Felis catus VCAN, Versican core protein [A0ABI7Z9G7]

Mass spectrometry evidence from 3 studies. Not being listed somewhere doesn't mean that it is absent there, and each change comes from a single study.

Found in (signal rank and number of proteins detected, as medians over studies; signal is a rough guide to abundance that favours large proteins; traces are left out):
* oocytes; no. 26 of 3200 (1 study)
* brain; no. 170 of 1300 (1 study)
* renal medulla; no. 890 of 2400 (1 study)